== opuCA, Glycine betaine/carnitine/choline transport ATP-binding protein OpuCA in Bacillus subtilis ==

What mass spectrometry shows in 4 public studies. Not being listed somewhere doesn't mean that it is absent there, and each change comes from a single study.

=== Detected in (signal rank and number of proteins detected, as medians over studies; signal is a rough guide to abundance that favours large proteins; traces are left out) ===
- pellicle biofilm: rank 690 of 2500 (1 study)
- cultured cells: rank 670 of 1900 (2 studies, 270 to 1100)

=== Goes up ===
- 3% ethanol (60 min) vs untreated — Bacillus subtilis PY79 wild-type cells — 2.7× (n=3)
- 3% ethanol (60 min) vs untreated, in stressosome deletion strain — Bacillus subtilis PY79 cells with clean deletion of rsbRA-rsbS and all other stressosome components — 2.5× (n=3)
- 3% ethanol (60 min) vs untreated, in rsbRA/rsbS stop-codon strain — Bacillus subtilis PY79 cells with stop codons in rsbRA and rsbS and deletion of other stressosome components — 1.8× (n=3)

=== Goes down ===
- rsbRA and rsbS stop codons with other stressosome component deletions vs wild type, untreated — Bacillus subtilis PY79 cells with stop codons in rsbRA and rsbS and deletion of other stressosome components vs Bacillus subtilis PY79 wild-type cells — 2.2× (n=3)